**WARS1, Tryptophan--tRNA ligase, cytoplasmic, Bos taurus [P17248]**

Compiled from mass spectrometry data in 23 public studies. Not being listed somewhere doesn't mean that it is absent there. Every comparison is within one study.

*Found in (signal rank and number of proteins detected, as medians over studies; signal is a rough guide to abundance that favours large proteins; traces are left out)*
peripheral blood lymphocytes; #98 of 1900 (1 study)
submandibular gland; #130 of 3100 (1 study)
soft palate epithelial cells (Bos taurus with Foot-and-mouth disease virus); #310 of 2400 (1 study)
granulosa cells; #420 of 4100 (1 study)
kidney; #520 of 5200 (1 study)
arcuate nucleus; #520 of 4300 (1 study)
milk somatic cells; #310 of 1500 (1 study)
cerebral cortex; #300 of 1200 (1 study)
testis; #740 of 4400 (1 study)
vitreous humor; #380 of 1200 (1 study)
milk (Bos mutus with Bos taurus); #240 of 410 (1 study)
rumen epithelium; #670 of 3000 (1 study)
milk; #260 of 410 (1 study)
endometrial epithelial cells; #540 of 1700 (1 study)
anterior pituitary; #820 of 3800 (1 study)
sour cream (microbial community with Bos taurus); #260 of 400 (1 study)
MDBK cells (Bos taurus with Caprine alphaherpesvirus 1); #770 of 3100 (1 study)
corpus luteum; #580 of 1700 (1 study)
yogurt (microbial community with Bos taurus); #360 of 580 (1 study)
cottage cheese (microbial community with Bos taurus); #420 of 700 (1 study)
MDBK cells; #910 of 3100 (1 study)
skeletal muscle; #570 of 940 (1 study)
blastocyst; #1000 of 2300 (1 study)
myoblasts; #1900 of 4800 (1 study)

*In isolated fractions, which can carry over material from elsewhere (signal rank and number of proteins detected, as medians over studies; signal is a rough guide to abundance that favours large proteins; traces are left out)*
milk, extracellular vesicles; #150 of 500 (1 study)
vitreous humor, extracellular vesicles; #210 of 970 (1 study)
heart, mitochondria; #580 of 3500 (1 study)

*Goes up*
pregnancy month >7 vs month 1-2 — corpus luteum of German Fleckvieh dairy cows — 1.5-fold (n=8)
conventional differentiation medium vs undifferentiated myoblasts in myoblast medium — primary bovine myoblast lines derived from skeletal muscle and expanded in culture — 3.6-fold (n=2)
pokeweed mitogen (48 h) vs unstimulated, in BNP immune deviant cows — peripheral blood lymphocytes of cows whose calves had bovine neonatal pancytopenia (immune deviant phenotype) — 3.6-fold (n=2)

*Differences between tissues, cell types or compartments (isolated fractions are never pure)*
endometrium vs oviduct — Bos taurus decellularized extracellular matrix — 1.7-fold lower (n=10)